# Dbct – Dihydrolipoamide acetyltransferase component of pyruvate dehydrogenase complex in Drosophila melanogaster

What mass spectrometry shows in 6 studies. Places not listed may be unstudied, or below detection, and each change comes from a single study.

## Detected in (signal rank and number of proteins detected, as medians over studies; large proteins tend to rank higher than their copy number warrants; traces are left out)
• larva; rank 1200 of 5100 (2 studies, 1100 to 1300)
• prepupa; rank 1400 of 6900 (1 study)
• embryo; rank 1000 of 1600 (1 study)
• testis; rank 3400 of 5700 (1 study)

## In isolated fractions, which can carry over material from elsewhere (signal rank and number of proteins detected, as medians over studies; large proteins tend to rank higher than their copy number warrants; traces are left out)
• L2-4 cells, final pellet; rank 340 of 3300 (1 study)
• L2-4 cells, soluble nuclear extract; rank 570 of 3800 (1 study)
• L2-4 cells, membranes; rank 630 of 3900 (1 study)
• L2-4 cells, chromatin; rank 960 of 3400 (1 study)

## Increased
• dissected guts of adult male Drosophila melanogaster; P. entomophila infection (6 h) vs uninfected: 2.8x (n=5)
• dissected guts of adult male Drosophila melanogaster; P. entomophila infection (16 h) vs uninfected: 3.5x (n=5)
• dissected guts of adult female Drosophila melanogaster; P. entomophila infection (16 h) vs uninfected: 4.1x (n=5)